## Proteins in laser-microdissected cerebral cortex from post-mortem human brains without neurological disease (rows 1–250 of 2751)

Cerebral cortex was cut by laser capture microdissection from formalin-fixed, paraffin-embedded autopsy brain sections of people with no known neurological disease. These samples were the cortical reference for a study of multiple sclerosis lesions. Proteins were extracted after reversal of formalin crosslinks and quantified by label-free mass spectrometry.

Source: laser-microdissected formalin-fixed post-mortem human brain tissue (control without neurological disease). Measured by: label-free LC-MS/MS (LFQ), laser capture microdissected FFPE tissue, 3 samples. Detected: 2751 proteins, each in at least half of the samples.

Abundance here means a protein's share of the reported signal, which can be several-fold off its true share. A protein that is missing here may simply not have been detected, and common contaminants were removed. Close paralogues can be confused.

| Gene | Accession | Protein | Share (ppm) | Found in |
| --- | --- | --- | --- | --- |
| ACTG1 | P63261 | Actin, cytoplasmic 2 | 45000 | 3/3 |
| TUBA1A | Q71U36 | Tubulin alpha-1A chain | 40000 | 3/3 |
| HBB | P68871 | Hemoglobin subunit beta | 21000 | 3/3 |
| TUBB4B | P68371 | Tubulin beta-4B chain | 19000 | 3/3 |
| TUBB2A | Q13885 | Tubulin beta-2A chain | 18000 | 3/3 |
| BCAN | Q96GW7 | Brevican core protein | 17000 | 3/3 |
| GAPDH | P04406 | Glyceraldehyde-3-phosphate dehydrogenase | 16000 | 3/3 |
| DPYSL2 | Q16555 | Dihydropyrimidinase-related protein 2 | 13000 | 3/3 |
| HBA1 | P69905 | Hemoglobin subunit alpha | 12000 | 3/3 |
| YWHAZ | P63104 | 14-3-3 protein zeta/delta | 10000 | 3/3 |
| MBP | P02686 | Myelin basic protein | 9800 | 3/3 |
| PKM | P14618 | Pyruvate kinase PKM | 9100 | 3/3 |
| GNAO1 | P09471 | Guanine nucleotide-binding protein G(o) subunit alpha | 8400 | 3/3 |
| CKB | P12277 | Creatine kinase B-type | 7500 | 3/3 |
| PEBP1 | P30086 | Phosphatidylethanolamine-binding protein 1 | 7500 | 3/3 |
| H2AC14/H2AC12/H2AJ/… | Q99878 | Histone H2A type 1-J | 6800 | 3/3 |
| TUBB4A | P04350 | Tubulin beta-4A chain | 6700 | 3/3 |
| ACTBL2 | Q562R1 | Beta-actin-like protein 2 | 6600 | 2/3 |
| ATP1A3 | P13637 | Sodium/potassium-transporting ATPase subunit alpha-3 | 6600 | 3/3 |
| ATP5F1A | P25705 | ATP synthase F(1) complex subunit alpha, mitochondrial | 6100 | 3/3 |
| ALDOA | P04075 | Fructose-bisphosphate aldolase A | 6000 | 3/3 |
| ATP5F1B | P06576 | ATP synthase F(1) complex subunit beta, mitochondrial | 5900 | 3/3 |
| H2BC11/H2BC21/H2BC3 | P06899 | Histone H2B type 1-J | 5900 | 3/3 |
| UBB/UBC/UBA52/… | P0CG47 | Polyubiquitin-B | 5800 | 3/3 |
| TUBA1B | P68363 | Tubulin alpha-1B chain | 5600 | 3/3 |
| HSPA8 | P11142 | Heat shock cognate 71 kDa protein | 5600 | 3/3 |
| SPTBN2 | O15020 | Spectrin beta chain, non-erythrocytic 2 | 5500 | 3/3 |
| TUBB3 | Q13509 | Tubulin beta-3 chain | 5400 | 3/3 |
| STXBP1 | P61764 | Syntaxin-binding protein 1 | 5300 | 3/3 |
| TUBA4A | P68366 | Tubulin alpha-4A chain | 5300 | 3/3 |
| CAMK2A | Q9UQM7 | Calcium/calmodulin-dependent protein kinase type II subunit alpha | 5200 | 3/3 |
| H4C1 | P62805 | Histone H4 | 5100 | 3/3 |
| SYN1 | P17600 | Synapsin-1 | 4900 | 3/3 |
| MYH10 | P35580 | Myosin-10 | 4900 | 3/3 |
| ENO2 | P09104 | Gamma-enolase | 4800 | 3/3 |
| UCHL1 | P09936 | Ubiquitin carboxyl-terminal hydrolase isozyme L1 | 4600 | 3/3 |
| YWHAG | P61981 | 14-3-3 protein gamma | 4600 | 3/3 |
| PLP1 | P60201 | Myelin proteolipid protein | 4600 | 3/3 |
| ATP1B1 | P05026 | Sodium/potassium-transporting ATPase subunit beta-1 | 4400 | 3/3 |
| TPPP | O94811 | Tubulin polymerization-promoting protein | 4300 | 3/3 |
| SYN2 | Q92777 | Synapsin-2 | 4200 | 3/3 |
| H3-3A/H3C15/H3-4/… | P84243 | Histone H3.3 | 4200 | 3/3 |
| GNB1 | P62873 | Guanine nucleotide-binding protein G(I)/G(S)/G(T) subunit beta-1 | 3900 | 3/3 |
| ENO1 | P06733 | Alpha-enolase | 3900 | 3/3 |
| EEF1A1P5/EEF1A1 | Q5VTE0 | Putative elongation factor 1-alpha-like 3 | 3900 | 3/3 |
| HSP90AA1 | P07900 | Heat shock protein HSP 90-alpha | 3900 | 3/3 |
| TUBB | P07437 | Tubulin beta chain | 3900 | 3/3 |
| NEFL | P07196 | Neurofilament light polypeptide | 3800 | 3/3 |
| PPIA | P62937 | Peptidyl-prolyl cis-trans isomerase A | 3700 | 3/3 |
| SLC25A6 | P12236 | ADP/ATP translocase 3 | 3600 | 3/3 |
| PGAM1 | P18669 | Phosphoglycerate mutase 1 | 3500 | 3/3 |
| NEFM | P07197 | Neurofilament medium polypeptide | 3500 | 3/3 |
| PRDX1 | Q06830 | Peroxiredoxin-1 | 3500 | 3/3 |
| LDHA | P00338 | L-lactate dehydrogenase A chain | 3500 | 3/3 |
| RPS25 | P62851 | Small ribosomal subunit protein eS25 | 3400 | 3/3 |
| ACTC1/ACTG2/ACTA1/… | P68032 | Actin, alpha cardiac muscle 1 | 3200 | 3/3 |
| INPP1 | P49441 | Inositol polyphosphate 1-phosphatase | 3100 | 3/3 |
| MDH2 | P40926 | Malate dehydrogenase, mitochondrial | 3000 | 3/3 |
| THY1 | P04216 | Thy-1 membrane glycoprotein | 3000 | 3/3 |
| LDHB | P07195 | L-lactate dehydrogenase B chain | 3000 | 3/3 |
| DDAH1 | O94760 | N(G),N(G)-dimethylarginine dimethylaminohydrolase 1 | 2900 | 3/3 |
| TPI1 | P60174 | Triosephosphate isomerase | 2900 | 3/3 |
| MOG | Q16653 | Myelin-oligodendrocyte glycoprotein | 2800 | 3/3 |
| SPTBN1 | Q01082 | Spectrin beta chain, non-erythrocytic 1 | 2800 | 3/3 |
| GDI1 | P31150 | Rab GDP dissociation inhibitor alpha | 2800 | 3/3 |
| GFAP | P14136 | Glial fibrillary acidic protein | 2800 | 3/3 |
| CNP | P09543 | 2',3'-cyclic-nucleotide 3'-phosphodiesterase | 2700 | 3/3 |
| PRDX2 | P32119 | Peroxiredoxin-2 | 2700 | 3/3 |
| MDH1 | P40925 | Malate dehydrogenase, cytoplasmic | 2700 | 3/3 |
| HK1 | P19367 | Hexokinase-1 | 2600 | 3/3 |
| DPYSL5 | Q9BPU6 | Dihydropyrimidinase-related protein 5 | 2600 | 3/3 |
| DNM1 | Q05193 | Dynamin-1 | 2600 | 3/3 |
| SNAP25 | P60880 | Synaptosomal-associated protein 25 | 2600 | 3/3 |
| NRGN | Q92686 | Neurogranin | 2500 | 3/3 |
| ROCK2 | O75116 | Rho-associated protein kinase 2 | 2500 | 3/3 |
| ALDOC | P09972 | Fructose-bisphosphate aldolase C | 2400 | 3/3 |
| POTEE/POTEF | Q6S8J3 | POTE ankyrin domain family member E | 2400 | 3/3 |
| MT-CO2 | P00403 | Cytochrome c oxidase subunit 2 | 2400 | 3/3 |
| STX1B | P61266 | Syntaxin-1B | 2400 | 3/3 |
| YWHAH | Q04917 | 14-3-3 protein eta | 2300 | 3/3 |
| PGAP1 | Q75T13 | GPI inositol-deacylase | 2200 | 3/3 |
| SLC25A3 | Q00325 | Solute carrier family 25 member 3 | 2200 | 3/3 |
| CKMT1A | P12532 | Creatine kinase U-type, mitochondrial | 2200 | 3/3 |
| GOT1 | P17174 | Aspartate aminotransferase, cytoplasmic | 2100 | 3/3 |
| YKT6 | O15498 | Synaptobrevin homolog YKT6 | 2000 | 3/3 |
| ACO2 | Q99798 | Aconitate hydratase, mitochondrial | 2000 | 3/3 |
| CALM3/CALM2/CALM1 | P0DP25 | Calmodulin-3 | 2000 | 3/3 |
| UQCRFS1/UQCRFS1P1 | P47985 | Cytochrome b-c1 complex subunit Rieske, mitochondrial | 2000 | 3/3 |
| CFL1 | P23528 | Cofilin-1 | 1900 | 3/3 |
| CRMP1 | Q14194 | Dihydropyrimidinase-related protein 1 | 1900 | 3/3 |
| GOT2 | P00505 | Aspartate aminotransferase, mitochondrial | 1900 | 3/3 |
| INA | Q16352 | Alpha-internexin | 1900 | 3/3 |
| ATP6V1A | P38606 | V-type proton ATPase catalytic subunit A | 1900 | 3/3 |
| MIF | P14174 | Macrophage migration inhibitory factor | 1900 | 3/3 |
| CLTC | Q00610 | Clathrin heavy chain 1 | 1900 | 3/3 |
| SEPTIN11 | Q9NVA2 | Septin-11 | 1900 | 3/3 |
| GYS1 | P13807 | Glycogen [starch] synthase, muscle | 1900 | 3/3 |
| VAMP2 | P63027 | Vesicle-associated membrane protein 2 | 1900 | 3/3 |
| CRYM | Q14894 | Ketimine reductase mu-crystallin | 1800 | 3/3 |
| PGK1 | P00558 | Phosphoglycerate kinase 1 | 1800 | 3/3 |
| HSPA6 | P17066 | Heat shock 70 kDa protein 6 | 1800 | 3/3 |
| ATP1A1 | P05023 | Sodium/potassium-transporting ATPase subunit alpha-1 | 1800 | 3/3 |
| GPM6A | P51674 | Neuronal membrane glycoprotein M6-a | 1800 | 3/3 |
| SLC1A3/SLC1A6 | P43003 | Excitatory amino acid transporter 1 | 1700 | 3/3 |
| GLUD1 | P00367 | Glutamate dehydrogenase 1, mitochondrial | 1700 | 3/3 |
| NSF | P46459 | Vesicle-fusing ATPase | 1700 | 3/3 |
| RAB3A | P20336 | Ras-related protein Rab-3A | 1700 | 3/3 |
| CNTN1 | Q12860 | Contactin-1 | 1700 | 3/3 |
| SPTAN1 | Q13813 | Spectrin alpha chain, non-erythrocytic 1 | 1700 | 3/3 |
| ALB | P02768 | Albumin | 1700 | 3/3 |
| PARK7 | Q99497 | Parkinson disease protein 7 | 1700 | 3/3 |
| YWHAE | P62258 | 14-3-3 protein epsilon | 1600 | 3/3 |
| FSCN1 | Q16658 | Fascin | 1600 | 3/3 |
| NCAM1 | P13591 | Neural cell adhesion molecule 1 | 1600 | 3/3 |
| DBN1 | Q16643 | Drebrin | 1600 | 3/3 |
| COX4I1 | P13073 | Cytochrome c oxidase subunit 4 isoform 1, mitochondrial | 1600 | 3/3 |
| ATP5PO | P48047 | ATP synthase peripheral stalk subunit OSCP, mitochondrial | 1600 | 3/3 |
| HSPD1 | P10809 | 60 kDa heat shock protein, mitochondrial | 1600 | 3/3 |
| SIRPA | P78324 | Tyrosine-protein phosphatase non-receptor type substrate 1 | 1600 | 3/3 |
| PPP3CA | Q08209 | Protein phosphatase 3 catalytic subunit alpha | 1500 | 3/3 |
| QDPR | P09417 | Dihydropteridine reductase | 1500 | 3/3 |
| SEPTIN5 | Q99719 | Septin-5 | 1500 | 3/3 |
| STX1A | Q16623 | Syntaxin-1A | 1400 | 3/3 |
| COX5A | P20674 | Cytochrome c oxidase subunit 5A, mitochondrial | 1400 | 3/3 |
| MAPT | P10636 | Microtubule-associated protein tau | 1400 | 3/3 |
| NCAN | O14594 | Neurocan core protein | 1400 | 3/3 |
| HINT1 | P49773 | Adenosine 5'-monophosphoramidase HINT1 | 1400 | 3/3 |
| PSMD1 | Q99460 | 26S proteasome non-ATPase regulatory subunit 1 | 1400 | 3/3 |
| FAM120C | Q9NX05 | Constitutive coactivator of PPAR-gamma-like protein 2 | 1400 | 3/3 |
| SEPTIN7 | Q16181 | Septin-7 | 1400 | 3/3 |
| ATP6V1B2 | P21281 | V-type proton ATPase subunit B, brain isoform | 1400 | 3/3 |
| MAP1B | P46821 | Microtubule-associated protein 1B | 1400 | 3/3 |
| AP2M1 | Q96CW1 | AP-2 complex subunit mu | 1300 | 3/3 |
| TNR | Q92752 | Tenascin-R | 1300 | 3/3 |
| BASP1 | P80723 | Brain acid soluble protein 1 | 1300 | 3/3 |
| GPI | P06744 | Glucose-6-phosphate isomerase | 1300 | 3/3 |
| RAB6B | Q9NRW1 | Ras-related protein Rab-6B | 1300 | 3/3 |
| HSP90AB1 | P08238 | Heat shock protein HSP 90-beta | 1200 | 3/3 |
| CYCS | P99999 | Cytochrome c | 1200 | 3/3 |
| PFN2 | P35080 | Profilin-2 | 1200 | 3/3 |
| MAP2 | P11137 | Microtubule-associated protein 2 | 1200 | 3/3 |
| ATP1A2 | P50993 | Sodium/potassium-transporting ATPase subunit alpha-2 | 1200 | 3/3 |
| CS | O75390 | Citrate synthase, mitochondrial | 1200 | 3/3 |
| VCP | P55072 | Transitional endoplasmic reticulum ATPase | 1200 | 3/3 |
| TPM4 | P67936 | Tropomyosin alpha-4 chain | 1200 | 3/3 |
| IGSF8 | Q969P0 | Immunoglobulin superfamily member 8 | 1200 | 3/3 |
| ATP6V0A1 | Q93050 | V-type proton ATPase 116 kDa subunit a 1 | 1200 | 3/3 |
| SYNGR3 | O43761 | Synaptogyrin-3 | 1100 | 3/3 |
| VCAN | P13611 | Versican core protein | 1100 | 3/3 |
| PRDX6 | P30041 | Peroxiredoxin-6 | 1100 | 3/3 |
| SOD1 | P00441 | Superoxide dismutase [Cu-Zn] | 1100 | 3/3 |
| ARF1/ARF3 | P84077 | ADP-ribosylation factor 1 | 1100 | 3/3 |
| PFKP | Q01813 | ATP-dependent 6-phosphofructokinase, platelet type | 1100 | 3/3 |
| FTH1 | P02794 | Ferritin heavy chain | 1100 | 3/3 |
| PRDX3 | P30048 | Thioredoxin-dependent peroxide reductase, mitochondrial | 1100 | 3/3 |
| TUBB8/TUBB8B | Q3ZCM7 | Tubulin beta-8 chain | 1100 | 3/3 |
| COX6C | P09669 | Cytochrome c oxidase subunit 6C | 1100 | 3/3 |
| VDAC2 | P45880 | Non-selective voltage-gated ion channel VDAC2 | 1000 | 3/3 |
| ARHGDIA | P52565 | Rho GDP-dissociation inhibitor 1 | 1000 | 3/3 |
| GLUL | P15104 | Glutamine synthetase | 1000 | 3/3 |
| GLS | O94925 | Glutaminase kidney isoform, mitochondrial | 1000 | 3/3 |
| TKT | P29401 | Transketolase | 1000 | 3/3 |
| COX5B | P10606 | Cytochrome c oxidase subunit 5B, mitochondrial | 1000 | 3/3 |
| ATP5F1D | P30049 | ATP synthase F(1) complex subunit delta, mitochondrial | 1000 | 3/3 |
| AQP4 | P55087 | Aquaporin-4 | 1000 | 3/3 |
| SYP | P08247 | Synaptophysin | 1000 | 3/3 |
| RAC1 | P63000 | Ras-related C3 botulinum toxin substrate 1 | 1000 | 3/3 |
| AP2B1 | P63010 | AP-2 complex subunit beta | 1000 | 3/3 |
| ATP6V0D1 | P61421 | V-type proton ATPase subunit d 1 | 1000 | 3/3 |
| ATP1B2 | P14415 | Sodium/potassium-transporting ATPase subunit beta-2 | 1000 | 3/3 |
| MAPK1 | P28482 | Mitogen-activated protein kinase 1 | 990 | 3/3 |
| PRDX5 | P30044 | Peroxiredoxin-5, mitochondrial | 990 | 3/3 |
| SLC1A2 | P43004 | Excitatory amino acid transporter 2 | 980 | 3/3 |
| HSPA12A | O43301 | Heat shock 70 kDa protein 12A | 970 | 3/3 |
| PACSIN1 | Q9BY11 | Protein kinase C and casein kinase substrate in neurons protein 1 | 970 | 3/3 |
| SNCB | Q16143 | Beta-synuclein | 960 | 3/3 |
| NFASC | O94856 | Neurofascin | 960 | 3/3 |
| GAP43 | P17677 | Neuromodulin | 960 | 3/3 |
| CSE1L | P55060 | Exportin-2 | 950 | 3/3 |
| PYGB | P11216 | Glycogen phosphorylase, brain form | 950 | 3/3 |
| UQCRC1 | P31930 | Cytochrome b-c1 complex subunit 1, mitochondrial | 940 | 3/3 |
| CRYAB | P02511 | Alpha-crystallin B chain | 940 | 3/3 |
| FTL | P02792 | Ferritin light chain | 940 | 3/3 |
| SH3GL2 | Q99962 | Endophilin-A1 | 920 | 3/3 |
| UQCRC2 | P22695 | Cytochrome b-c1 complex subunit 2, mitochondrial | 920 | 3/3 |
| STMN1 | P16949 | Stathmin | 910 | 3/3 |
| VDAC1 | P21796 | Non-selective voltage-gated ion channel VDAC1 | 910 | 3/3 |
| DNAJC11 | Q9NVH1 | DnaJ homolog subfamily C member 11 | 910 | 3/3 |
| RAB3D | O95716 | Ras-related protein Rab-3D | 900 | 3/3 |
| IDH2 | P48735 | Isocitrate dehydrogenase [NADP], mitochondrial | 880 | 3/3 |
| HSPA1B/HSPA1A | P0DMV9 | Heat shock 70 kDa protein 1B | 880 | 3/3 |
| ATP2B2 | Q01814 | Plasma membrane calcium-transporting ATPase 2 | 880 | 3/3 |
| MLF2 | Q15773 | Myeloid leukemia factor 2 | 880 | 3/3 |
| PHB1 | P35232 | Prohibitin 1 | 860 | 3/3 |
| CBR3 | O75828 | Carbonyl reductase [NADPH] 3 | 860 | 3/3 |
| NCOR1 | O75376 | Nuclear receptor corepressor 1 | 840 | 3/3 |
| H1-2 | P16403 | Histone H1.2 | 840 | 3/3 |
| CBR1 | P16152 | Carbonyl reductase [NADPH] 1 | 840 | 3/3 |
| CTSD | P07339 | Cathepsin D | 830 | 3/3 |
| MAP6 | Q96JE9 | Microtubule-associated protein 6 | 810 | 3/3 |
| TUFM | P49411 | Elongation factor Tu, mitochondrial | 810 | 3/3 |
| NDUFA13 | Q9P0J0 | NADH dehydrogenase [ubiquinone] 1 alpha subcomplex subunit 13 | 810 | 3/3 |
| YWHAQ | P27348 | 14-3-3 protein theta | 800 | 3/3 |
| SEPTIN8 | Q92599 | Septin-8 | 790 | 3/3 |
| NIPSNAP2 | O75323 | Protein NipSnap homolog 2 | 790 | 3/3 |
| WDR37 | Q9Y2I8 | WD repeat-containing protein 37 | 790 | 3/3 |
| SNCA | P37840 | Alpha-synuclein | 790 | 3/3 |
| PRRT2 | Q7Z6L0 | Proline-rich transmembrane protein 2 | 780 | 3/3 |
| AMPH | P49418 | Amphiphysin | 780 | 3/3 |
| EPB41L3 | Q9Y2J2 | Band 4.1-like protein 3 | 770 | 3/3 |
| TAGLN3 | Q9UI15 | Transgelin-3 | 770 | 3/3 |
| SEPTIN3 | Q9UH03 | Neuronal-specific septin-3 | 760 | 3/3 |
| RAB1A | P62820 | Ras-related protein Rab-1A | 760 | 3/3 |
| MAP1LC3B/MAP1LC3B2 | Q9GZQ8 | Microtubule-associated protein 1 light chain 3 beta | 760 | 3/3 |
| AP2S1 | P53680 | AP-2 complex subunit sigma | 750 | 3/3 |
| PFKM | P08237 | ATP-dependent 6-phosphofructokinase, muscle type | 730 | 3/3 |
| LRRC7 | Q96NW7 | Leucine-rich repeat-containing protein 7 | 720 | 3/3 |
| CTNNB1 | P35222 | Catenin beta-1 | 710 | 3/3 |
| CAMK2B | Q13554 | Calcium/calmodulin-dependent protein kinase type II subunit beta | 710 | 3/3 |
| GNB2 | P62879 | Guanine nucleotide-binding protein G(I)/G(S)/G(T) subunit beta-2 | 710 | 3/3 |
| HSPE1 | P61604 | 10 kDa heat shock protein, mitochondrial | 710 | 3/3 |
| DPYSL3 | Q14195 | Dihydropyrimidinase-related protein 3 | 710 | 3/3 |
| SLC25A11 | Q02978 | Mitochondrial 2-oxoglutarate/malate carrier protein | 700 | 3/3 |
| PHB2 | Q99623 | Prohibitin-2 | 700 | 3/3 |
| EEF1A2 | Q05639 | Elongation factor 1-alpha 2 | 700 | 3/3 |
| ACTN1 | P12814 | Alpha-actinin-1 | 700 | 3/3 |
| VSNL1 | P62760 | Visinin-like protein 1 | 700 | 3/3 |
| HSPA9 | P38646 | Stress-70 protein, mitochondrial | 700 | 3/3 |
| HNRNPA2B1 | P22626 | Heterogeneous nuclear ribonucleoproteins A2/B1 | 690 | 3/3 |
| UBE2N/UBE2NL | P61088 | Ubiquitin-conjugating enzyme E2 N | 690 | 3/3 |
| NDUFS1 | P28331 | NADH-ubiquinone oxidoreductase 75 kDa subunit, mitochondrial | 690 | 3/3 |
| GNAI1 | P63096 | Guanine nucleotide-binding protein G(i) subunit alpha-1 | 690 | 3/3 |
| PPP2R1A | P30153 | Serine/threonine-protein phosphatase 2A 65 kDa regulatory subunit A alpha isoform | 680 | 3/3 |
| ALDH2 | P05091 | Aldehyde dehydrogenase, mitochondrial | 680 | 3/3 |
| ANK2 | Q01484 | Ankyrin-2 | 670 | 3/3 |
| DLST | P36957 | Dihydrolipoyllysine-residue succinyltransferase component of 2-oxoglutarate dehydrogenase complex, mitochondrial | 670 | 3/3 |
| MAP1A | P78559 | Microtubule-associated protein 1A | 670 | 3/3 |
| PRKCG | P05129 | Protein kinase C gamma type | 670 | 3/3 |
| YWHAB | P31946 | 14-3-3 protein beta/alpha | 660 | 3/3 |
| SLC17A7 | Q9P2U7 | Vesicular glutamate transporter 1 | 660 | 3/3 |
| EIF4A2 | Q14240 | Eukaryotic initiation factor 4A-II | 660 | 3/3 |
| ATP6V1D | Q9Y5K8 | V-type proton ATPase subunit D | 660 | 3/3 |
| ATP5PB | P24539 | ATP synthase peripheral stalk subunit b, mitochondrial | 660 | 3/3 |
| OXCT1 | P55809 | Succinyl-CoA:3-ketoacid coenzyme A transferase 1, mitochondrial | 660 | 3/3 |
| LSAMP | Q13449 | Limbic system-associated membrane protein | 650 | 3/3 |
| ATP5IF1 | Q9UII2 | ATPase inhibitor, mitochondrial | 650 | 3/3 |
| OTUB1 | Q96FW1 | Ubiquitin thioesterase OTUB1 | 650 | 3/3 |
| ADD1 | P35611 | Alpha-adducin | 640 | 3/3 |
| HBD | P02042 | Hemoglobin subunit delta | 640 | 3/3 |
| ATP5PD | O75947 | ATP synthase peripheral stalk subunit d, mitochondrial | 630 | 3/3 |

The top of the list is dominated by cytoskeletal actin and tubulins, glycolytic enzymes and neuronal and synaptic proteins such as synapsins, syntaxin-binding protein 1, CaMKII alpha and Go alpha. Hemoglobin chains rank high because post-mortem tissue retains blood in its vessels. Myelin basic protein and proteolipid protein are present at lower levels, reflecting myelinated fibres running through the cortex.